Title: RCN1, Reticulocalbin 1 in Bos taurus

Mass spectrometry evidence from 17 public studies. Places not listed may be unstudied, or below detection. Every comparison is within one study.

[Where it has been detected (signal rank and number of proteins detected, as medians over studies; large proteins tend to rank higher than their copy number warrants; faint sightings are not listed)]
testis [rank 37 of 4400 (1 study)]
myoblasts [rank 200 of 4800 (1 study)]
endometrial epithelial cells [rank 240 of 1700 (1 study)]
granulosa cells [rank 390 of 4100 (1 study)]
corpus luteum [rank 280 of 1700 (1 study)]
cumulus cells [rank 400 of 2100 (1 study)]
arcuate nucleus [rank 740 of 4300 (1 study)]
anterior pituitary [rank 900 of 3800 (1 study)]
submandibular gland [rank 1000 of 3100 (1 study)]
rumen epithelium [rank 1100 of 3000 (1 study)]
MDBK cells (Bos taurus with Caprine alphaherpesvirus 1) [rank 1200 of 3100 (1 study)]
MDBK cells [rank 1200 of 3100 (1 study)]
blastocyst [rank 1600 of 2300 (1 study)]
kidney [rank 2700 of 5200 (1 study)]

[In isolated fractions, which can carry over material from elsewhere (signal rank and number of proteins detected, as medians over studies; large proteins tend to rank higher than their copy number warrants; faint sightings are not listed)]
endometrium, decellularized extracellular matrix [rank 220 of 1900 (1 study)]
oviduct, decellularized extracellular matrix [rank 370 of 2500 (1 study)]
ovarian medulla, decellularized extracellular matrix [rank 410 of 2200 (1 study)]
rod outer segments, membranes [rank 630 of 2900 (1 study)]
heart, mitochondria [rank 700 of 3500 (1 study)]

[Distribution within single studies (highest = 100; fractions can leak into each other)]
endometrium decellularized extracellular matrix 100, oviduct decellularized extracellular matrix 59, ovarian medulla decellularized extracellular matrix 44, ovarian cortex decellularized extracellular matrix 34

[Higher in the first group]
culture medium of knee articular cartilage explants from 1-2-week-old calves | injury plus cytokines vs untreated | 1.7-fold (n=3)
primary bovine myoblast lines derived from skeletal muscle and expanded in culture | conventional differentiation medium vs undifferentiated myoblasts in myoblast medium | 1.7-fold (n=2)